**SKP2 (F-box protein SKP2) in Saccharomyces cerevisiae [P42843]**

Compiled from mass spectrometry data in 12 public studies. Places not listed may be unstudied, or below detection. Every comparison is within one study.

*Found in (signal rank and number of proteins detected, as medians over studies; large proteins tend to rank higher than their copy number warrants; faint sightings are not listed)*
  cultured cells [#1900 of 3800 (6 studies, 1600 to 3000)]

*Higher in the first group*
  nitrogen limitation (C/N 30) vs carbon limitation [Saccharomyces cerevisiae chemostat cultures at dilution rate 0.2 per hour]: 2× (n=2)
  nitrogen limitation (C/N 50) vs carbon limitation [Saccharomyces cerevisiae chemostat cultures at dilution rate 0.2 per hour]: 2.6× (n=2)
  nitrogen limitation (C/N 115) vs carbon limitation [Saccharomyces cerevisiae chemostat cultures at dilution rate 0.2 per hour]: 2.7× (n=2)
  ups1Δ vs wild type [Saccharomyces cerevisiae cells grown in synthetic complete glucose medium]: 2.8× (n=4)

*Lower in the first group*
  oleate vs glucose as carbon source [whole cells of Saccharomyces cerevisiae strain BY4741]: 1.6× (n=4)

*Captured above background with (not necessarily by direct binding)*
  GFP-Sgt1 pull-down vs GFP alone, at 30 °C [anti-GFP pull-downs from Saccharomyces cerevisiae cells expressing GFP or GFP-Sgt1]: 7.7× (n=4)
  GFP-Sgt1 pull-down vs GFP alone, after heat shock at 42 °C for 30 min [anti-GFP pull-downs from Saccharomyces cerevisiae cells expressing GFP or GFP-Sgt1]: 7.6× (n=4)

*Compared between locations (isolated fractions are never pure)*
  Elo3-isolated ER membranes vs whole cell lysate [Saccharomyces cerevisiae cells expressing Elo3 bait grown in SCD complete medium]: 2.1× lower (n=3)
  Rtn1-isolated ER membranes vs whole cell lysate [Saccharomyces cerevisiae cells expressing Rtn1 bait grown in SCD complete medium]: 2.2× lower (n=3)

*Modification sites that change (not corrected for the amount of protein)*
  S35 phosphorylation (P42843): nitrogen starvation vs exponential growth, wild type [Saccharomyces cerevisiae wild-type cells grown in synthetic dextrose complete medium]: 1.7× lower (n=6)
  T474 phosphorylation (P42843): starvation vs exponential growth [Saccharomyces cerevisiae BY4741 cells]: 2× lower (n=2)